## Saccharomyces cerevisiae YPS3 – Aspartic proteinase yapsin-3 [Q12303]

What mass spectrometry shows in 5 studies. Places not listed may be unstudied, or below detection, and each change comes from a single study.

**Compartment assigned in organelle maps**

* plasma membrane  yeast cells

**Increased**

* wild-type Saccharomyces cerevisiae cells grown in SCD medium | tunicamycin (4 h) vs untreated | quantified only in WT tunicamycin 4 h (n=4)
* wild-type Saccharomyces cerevisiae cells grown in SCD medium | tunicamycin (2 h) vs untreated | quantified only in WT tunicamycin 2 h (n=4)
* whole-cell homogenate of Saccharomyces cerevisiae (strain SSY122) cells grown in SCD medium | 8 mM DTT (2 h) vs untreated | quantified only in DTT (n=3)
* whole-cell homogenate of Saccharomyces cerevisiae (strain SSY122) cells grown in SCD medium | 2 ug/ml tunicamycin (3 h) vs untreated | quantified only in tunicamycin (n=3)

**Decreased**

* Saccharomyces cerevisiae P1 strain colonies grown 4 days on GMA medium | whi2 deletion vs wild type | 1.9x (n=3)
* W303 Saccharomyces cerevisiae cells synchronized in G1 with alpha factor and released | nocodazole mitotic arrest (90 min) vs early S-phase (30 min) after release from G1 | 1.4x (n=3)
* whole cells of Saccharomyces cerevisiae strain BY4741 | oleate vs glucose as carbon source | quantified only in glucose (n=4)